CRK41, Cysteine-rich receptor-like protein kinase 41 in Arabidopsis thaliana [O23081]

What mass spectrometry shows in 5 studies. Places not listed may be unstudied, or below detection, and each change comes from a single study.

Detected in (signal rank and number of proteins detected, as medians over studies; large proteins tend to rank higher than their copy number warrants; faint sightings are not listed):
- leaf epidermis (Arabidopsis thaliana with Fusarium graminearum) [rank 2300 of 3600 (1 study)]
- leaf epidermis [rank 2600 of 3700 (1 study)]
- whole plant [rank 5300 of 10000 (1 study)]
- seedling [rank 4000 of 5800 (1 study)]

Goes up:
- leaves of 28-day-old Arabidopsis thaliana plants | pNHP1 line vs wild type | 2.3-fold (n=3)
- leaves of 28-day-old Arabidopsis thaliana plants | pNHP2 line vs wild type | 2.5-fold (n=3)

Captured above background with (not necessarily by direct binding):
- miniTurbo proximity-labelling pull-downs from Arabidopsis thaliana seedlings | NRL5-miniTurbo pull-down vs promoter-only YFP-miniTurbo, both on control plates | 3.4-fold (n=6)
- miniTurbo proximity-labelling pull-downs from Arabidopsis thaliana seedlings | NRL5 P335L-miniTurbo pull-down vs promoter-only YFP-miniTurbo, both on control plates | 2.3-fold (n=6)